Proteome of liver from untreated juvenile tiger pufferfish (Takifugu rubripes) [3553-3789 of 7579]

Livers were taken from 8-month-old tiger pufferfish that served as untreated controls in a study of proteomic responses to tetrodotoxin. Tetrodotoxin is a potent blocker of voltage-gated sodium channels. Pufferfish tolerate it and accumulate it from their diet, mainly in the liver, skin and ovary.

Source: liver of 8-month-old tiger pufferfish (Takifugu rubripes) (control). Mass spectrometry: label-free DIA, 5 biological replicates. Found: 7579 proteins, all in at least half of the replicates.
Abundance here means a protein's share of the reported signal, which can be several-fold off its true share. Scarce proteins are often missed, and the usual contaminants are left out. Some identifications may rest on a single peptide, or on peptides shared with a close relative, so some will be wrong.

Id,Name,Abundance (ppm),Seen in
txnip,Thioredoxin-interacting protein,18,5/5
PALLD,"Palladin, cytoskeletal associated protein",18,5/5
LOC101070630,TRPM8 channel-associated factor homolog,17,4/5
LOC101066490,Cathepsin S,17,5/5
adamts13,ADAM metallopeptidase with thrombospondin type 1 motif 13,17,5/5
PACS1,Phosphofurin acidic cluster sorting protein 1,17,5/5
LOC101073641,Glutamine synthetase,17,5/5
snx17,Sorting nexin-17,17,5/5
elovl6,Elongation of very long chain fatty acids protein 6,17,5/5
armt1,Sugar phosphate phosphatase,17,5/5
paf1,RNA polymerase II-associated factor 1 homolog,17,5/5
mrpl40,Large ribosomal subunit protein mL40,17,5/5
mrpl16,Large ribosomal subunit protein uL16m,17,5/5
si:dkeyp-117b11.1,Si:dkeyp-117b11.1,17,5/5
vps18,Vacuolar protein sorting-associated protein 18 homolog,17,5/5
marcks,Myristoylated alanine-rich C-kinase substrate,17,4/5
A0A674MKY4,Uncharacterized protein,17,4/5
mrpl20,Mitochondrial ribosomal protein L20,17,5/5
inpp1,Si:ch211-160o17.2,17,5/5
pex11b,Peroxisomal biogenesis factor 11 beta,17,4/5
WIPI1,"WD repeat domain, phosphoinositide interacting 1",17,5/5
ilf3,Interleukin enhancer binding factor 3,17,5/5
LOC101065827,POF1B actin binding protein,17,5/5
NADH3,NADH-ubiquinone oxidoreductase chain 3,17,4/5
LOC101069580,Sulfotransferase,17,5/5
imp4,IMP U3 small nucleolar ribonucleoprotein 4,17,5/5
pde12,Phosphodiesterase 12,17,5/5
slmap,Sarcolemma associated protein,17,5/5
cstf2,Cleavage stimulation factor subunit 2,17,5/5
rnaset2,Ribonuclease T2,17,5/5
LOC101069891,PrdX deacylase domain-containing protein 1,17,5/5
rrp9,"Ribosomal RNA processing 9, U3 small nucleolar RNA binding protein",17,5/5
A0A674PHR8,DEP domain containing MTOR-interacting protein,17,5/5
ddx51,ATP-dependent RNA helicase,17,5/5
tmf1,TATA element modulatory factor 1,17,5/5
C5orf15,Chromosome 15 C5orf15 homolog,17,5/5
serpinh1,Serpin H1,17,5/5
A0A3B5KKW6,Leucine rich repeat (in FLII) interacting protein 1a,17,5/5
mtmr6,Myotubularin related protein 6,17,5/5
A0A3B5K3A4,Serpin domain-containing protein,17,5/5
PIK3C2A,Phosphatidylinositol-4-phosphate 3-kinase catalytic subunit type 2 alpha,17,5/5
ptpn1,Tyrosine-protein phosphatase non-receptor type,17,5/5
TIFA,TRAF-interacting protein with FHA domain-containing protein A,17,5/5
H2SBH9,Exosome complex component RRP45,17,5/5
ppil4,Peptidyl-prolyl cis-trans isomerase,17,5/5
MON2,Protein MON2 homolog,17,5/5
LOC101079430,DnaJ homolog subfamily B member 12-like,17,5/5
tradd,Tumor necrosis factor receptor type 1-associated DEATH domain protein,17,5/5
LOC101064679,Guanine nucleotide-binding protein subunit alpha,17,5/5
LOC101073748,Receptor protein-tyrosine kinase,17,5/5
itga1,Integrin subunit alpha 1,17,5/5
ppp4r3a,SMEK homolog 1,17,5/5
dpp7,Dipeptidyl peptidase 7,17,5/5
lpcat2,Lysophosphatidylcholine acyltransferase 2,17,5/5
H2SHM6,Macro domain-containing protein,17,5/5
slc30a9,"Proton-coupled zinc antiporter SLC30A9, mitochondrial",17,5/5
lsm6,"LSM6 homolog, U6 small nuclear RNA and mRNA degradation associated",17,4/5
B4GALNT1,"Beta-1,4 N-acetylgalactosaminyltransferase",17,5/5
LOC101075419,Cleavage and polyadenylation specificity factor subunit 3-like,17,5/5
c1h2orf76,Uncharacterized protein,17,5/5
LOC101064734,Serine/threonine-protein phosphatase 2A 55 kDa regulatory subunit B,17,5/5
A0A674NH66,AIG1-type G domain-containing protein,17,5/5
acsbg2,Long-chain-fatty-acid--CoA ligase ACSBG2,17,5/5
ITPA,Inosine triphosphate pyrophosphatase,17,5/5
SPG7,"SPG7 matrix AAA peptidase subunit, paraplegin",17,5/5
FARP2,"FERM, ARH/RhoGEF and pleckstrin domain protein 2",17,5/5
mrpl44,Large ribosomal subunit protein mL44,17,5/5
adam10,Disintegrin and metalloproteinase domain-containing protein 10,17,5/5
LOC101067686,Retinol-binding protein 1-like,17,5/5
zc3h7a,Zinc finger CCCH-type containing 7A,17,5/5
LOC101076679,tRNA selenocysteine-associated protein 1,17,5/5
A0A674ME69,Eukaryotic elongation factor 2 kinase,17,5/5
H2S5I1,H15 domain-containing protein,17,5/5
fam207a,Family with sequence similarity 207 member A,17,5/5
smpd4,Sphingomyelin phosphodiesterase 4,17,5/5
LOC101069457,P-type phospholipid transporter,17,5/5
ranbp9,Ran-binding protein 9,17,5/5
vps16,Vacuolar protein sorting-associated protein 16 homolog,17,5/5
m6pr,"Mannose-6-phosphate receptor, cation dependent",17,5/5
kiaa2013,KIAA2013 ortholog,17,5/5
A0A3B5KIZ1,Torsin-1A-interacting protein 1/2 AAA+ activator domain-containing protein,17,5/5
AAK1,AP2 associated kinase 1a,17,5/5
plcd3,Phosphoinositide phospholipase C,17,5/5
tm9sf1,Transmembrane 9 superfamily member,17,5/5
srgap2,SLIT-ROBO Rho GTPase activating protein 2,17,5/5
alg11,"GDP-Man:Man(3)GlcNAc(2)-PP-Dol alpha-1,2-mannosyltransferase",17,5/5
A0A674MQQ0,NOP14 nucleolar protein homolog (yeast),17,5/5
mcee,Methylmalonyl-CoA epimerase,17,5/5
czib,CXXC motif containing zinc binding protein,17,5/5
A0A674NUP4,Uncharacterized protein,17,5/5
LOC101078020,WD repeat-containing protein 37,17,5/5
mpp1,55 kDa erythrocyte membrane protein,17,5/5
ncbp2,Nuclear cap-binding protein subunit 2,17,5/5
LOC101071806,Frizzled-7-A-like,17,5/5
A0A3B5KH31,Armadillo repeat-containing domain-containing protein,17,5/5
rnf20,E3 ubiquitin protein ligase,17,5/5
wdr46,WD repeat domain 46,17,5/5
AK6,Adenylate kinase isoenzyme 6,17,5/5
ccdc25,Coiled-coil domain-containing protein 25,17,5/5
A0A674MZ57,FGGY carbohydrate kinase domain containing,17,5/5
fam136a,Protein FAM136A,17,5/5
igf2r,Insulin-like growth factor 2 receptor,17,5/5
LOC101071552,Mitofusin-2-like,17,5/5
me3,Malic enzyme,17,5/5
arhgap17,Rho GTPase activating protein 17,17,5/5
LOC101066247,Plasma membrane ascorbate-dependent reductase CYBRD1,17,5/5
noc3l,Nucleolar complex protein 3 homolog,17,5/5
LOC101071776,Serine/threonine-protein phosphatase 2A 55 kDa regulatory subunit B,17,5/5
bud13,BUD13 homolog,17,5/5
htt,Huntingtin,17,5/5
hypk,Huntingtin interacting protein K,17,5/5
LOC101076647,"Alpha-1,3-mannosyl-glycoprotein 2-beta-N-acetylglucosaminyltransferase",17,5/5
gys1,Glycogen [starch] synthase,17,5/5
trappc1,Trafficking protein particle complex subunit,17,5/5
utp6,UTP6 small subunit processome component,17,5/5
xpo7,Exportin 7,17,5/5
arfgap2,ADP-ribosylation factor GTPase-activating protein 2,17,5/5
ppp1r8b,"Protein phosphatase 1, regulatory subunit 8b",17,5/5
A0A3B5K539,NACHT domain-containing protein,16,5/5
HSPG2,Heparan sulfate proteoglycan 2,16,5/5
LOC101073635,MOB kinase activator 1A,16,5/5
plekha2,Pleckstrin homology domain containing A2,16,5/5
LOC101077651,Arrestin-C-like,16,5/5
A0A674MK99,"Caspase recruitment domain family, member 19",16,5/5
cpsf2,Cleavage and polyadenylation specificity factor subunit 2,16,5/5
SH3TC1,SH3 domain and tetratricopeptide repeats 1,16,5/5
ARAP1,"ArfGAP with RhoGAP domain, ankyrin repeat and PH domain 1",16,5/5
LOC101078223,von Willebrand factor A domain-containing protein 1,16,5/5
mat2b,Methionine adenosyltransferase 2 subunit beta,16,5/5
alkbh7,AlkB homolog 7,16,5/5
vps39,VPS39 subunit of HOPS complex,16,5/5
STX16,Syntaxin 16,16,5/5
EPN2,Epsin 2,16,5/5
LOC101073875,"DnaJ (Hsp40) homolog, subfamily C, member 5 gamma b",16,5/5
LOC101074350,Ribosomal protein S6 kinase,16,5/5
LOC101070237,Tight junction protein ZO-3,16,5/5
LOC101078913,Far upstream element-binding protein 3,16,5/5
mrpl46,Large ribosomal subunit protein mL46,16,5/5
riok1,Serine/threonine-protein kinase RIO1,16,5/5
A0A674MBI0,Peter pan homolog,16,5/5
PEX14,Peroxisomal membrane protein PEX14,16,5/5
A0A3B5KDR3,Si:dkey-266f7.9,16,5/5
A0A3B5JWL2,NACHT domain-containing protein,16,5/5
cstf1,Cleavage stimulation factor 50 kDa subunit,16,5/5
A0A674MDA0,Zw10 kinetochore protein,16,5/5
smyd5,Histone-lysine N-trimethyltransferase SMYD5,16,5/5
A0A3B5KVF0,"Cleavage stimulation factor, 3' pre-RNA, subunit 3",16,5/5
nudcd3,NudC domain containing 3,16,5/5
A0A674MNP9,Complement component 7a,16,5/5
commd6,COMM domain-containing protein 6,16,5/5
bcas2,Pre-mRNA-splicing factor SPF27,16,5/5
A0A674MWE4,NACHT domain-containing protein,16,3/5
H2TIG5,Caspase 8,16,5/5
selenom,Selenoprotein M,16,5/5
exosc7,Ribosomal RNA-processing protein 42,16,5/5
pno1,RNA-binding protein PNO1,16,5/5
coq5,"2-methoxy-6-polyprenyl-1,4-benzoquinol methylase, mitochondrial",16,5/5
cpb2,Carboxypeptidase B2 (plasma),16,5/5
commd5,COMM domain-containing protein 5,16,5/5
scgn,Secretagogin,16,5/5
tbce,Tubulin-specific chaperone E,16,5/5
CTU2,Cytoplasmic tRNA 2-thiolation protein 2,16,5/5
TMTC3,dolichyl-phosphate-mannose--protein mannosyltransferase,16,5/5
CTDSP1,protein-serine/threonine phosphatase,16,5/5
A0A3B5JZ15,Syntaxin-18,16,5/5
DDX41,RNA helicase,16,5/5
cnot10,CCR4-NOT transcription complex subunit 10,16,5/5
fam160b1,Family with sequence similarity 160 member B1,16,5/5
LOC101077560,MOB kinase activator 2,16,5/5
LOC101079441,Zinc-binding protein A33-like,16,5/5
mmaa,Metabolism of cobalamin associated A,16,5/5
drap1,DR1 associated protein 1,16,5/5
A0A674P400,NACHT domain-containing protein,16,5/5
A0A3B5KH26,MYC binding protein,16,5/5
TMPRSS6,Transmembrane serine protease 6,16,5/5
stard10,StAR related lipid transfer domain containing 10,16,5/5
LOC101072575,Si:ch211-156b7.4,16,5/5
SLC12A7,Solute carrier family 12 member 7-like,16,5/5
apbb1ip,Amyloid beta A4 precursor protein-binding family B member 1-interacting protein,16,5/5
LOC101077340,Stromal interaction molecule 1-like,16,5/5
VIRMA,Vir like m6A methyltransferase associated,16,5/5
LOC101062737,Ubiquitin-like protein 4A,16,5/5
oxr1,Oxidation resistance protein 1,16,5/5
LOC101067474,Bifunctional polynucleotide phosphatase/kinase-like,16,5/5
LOC101066869,GTP-binding protein 1,16,5/5
dhrs7b,Dehydrogenase/reductase SDR family member 7B,16,5/5
DOCK8,Dedicator of cytokinesis 8,16,5/5
LOC101066898,Mitochondrial intermembrane space import and assembly protein 40-like,16,5/5
arfip2,ADP ribosylation factor interacting protein 2,16,5/5
A0A674N0B2,RHD domain-containing protein,16,5/5
NDUFAF6,NADH:ubiquinone oxidoreductase complex assembly factor 6,16,5/5
pmvk,Phosphomevalonate kinase,16,5/5
LOC101078521,ER membrane protein complex subunit 3,16,5/5
LOC101071188,N-myc-interactor-like,16,5/5
A0A674MCK4,NACHT domain-containing protein,16,5/5
utp18,UTP18 small subunit processome component,16,5/5
capn7,Calpain 7,16,5/5
rwdd,RWD domain containing 4,16,5/5
LOC101078109,Tripartite motif-containing protein 35-like,16,5/5
OSBPL2,Oxysterol-binding protein,16,5/5
aup1,Lipid droplet-regulating VLDL assembly factor AUP1,16,5/5
LOC101070764,CYFIP-related Rac1 interactor A,16,5/5
slc35e1,Solute carrier family 35 member E1,16,5/5
DNAJC22,DnaJ homolog subfamily C member 22,16,5/5
nelfa,Negative elongation factor complex member A,16,5/5
SSTR2,Somatostatin receptor type 2,16,5/5
H2U2R8,Small ribosomal subunit protein uS14,16,4/5
ube2i,Ubiquitin conjugating enzyme E2 I,16,5/5
SNX3,Sorting nexin 3,16,5/5
A0A674MQU9,DNA helicase,16,5/5
psmd9,"Proteasome 26S subunit, non-ATPase 9",16,5/5
LOC101062406,glutaminyl-peptide cyclotransferase,16,5/5
flad1,FAD synthase,16,5/5
PDE3B,Phosphodiesterase,16,5/5
gipc2,GIPC PDZ domain containing family member 2,16,5/5
LOC101069326,ATP-dependent zinc metalloprotease YME1L1-like,16,5/5
A0A674PPS1,NACHT domain-containing protein,16,5/5
PNPLA6,Neuropathy target esterase,16,5/5
mphosph10,U3 small nucleolar ribonucleoprotein protein MPP10,16,5/5
c2cd5,C2 calcium dependent domain containing 5,16,5/5
p40phox,Neutrophil cytosolic factor 4,16,5/5
A0A674MX42,UBX domain protein 7,15,5/5
TRIP10,Cdc42-interacting protein 4 homolog,15,5/5
sepsecs,O-phosphoseryl-tRNA(Sec) selenium transferase,15,5/5
LOC101069903,"D-beta-hydroxybutyrate dehydrogenase, mitochondrial-like",15,5/5
LOC101073553,Phospholipase B-like,15,5/5
A0A3B5KAS0,Purine-rich element binding protein Aa,15,5/5
EIF2C4,Protein argonaute-4,15,5/5
A0A674MGJ7,Hydroxysteroid dehydrogenase like 1,15,5/5
lamtor2,"Late endosomal/lysosomal adaptor, MAPK and MTOR activator 2",15,5/5
LOC101065677,LSM14A mRNA processing body assembly factor,15,5/5
NOB1,RNA-binding protein NOB1,15,5/5
A0A674NQE7,Vacuolar protein sorting-associated protein 16 homolog,15,5/5
LOC101075267,Nuclear receptor subfamily 2 group F member 6-like,15,5/5
A0A3B5KGN4,G domain-containing protein,15,5/5
CC2D1B,Coiled-coil and C2 domain-containing protein 1B,15,5/5
LOC101062525,Protein PALS1,15,5/5